## NCU00028 (S-(Hydroxymethyl)glutathione dehydrogenase), Neurospora crassa

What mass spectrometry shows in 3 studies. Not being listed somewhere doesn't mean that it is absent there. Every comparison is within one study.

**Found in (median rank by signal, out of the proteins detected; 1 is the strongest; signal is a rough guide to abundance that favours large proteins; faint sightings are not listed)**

* mycelium | no. 540 of 3600 (1 study)
* cultured cells | no. 560 of 3200 (2 studies, 560 to 570)
* conidia | no. 720 of 3600 (1 study)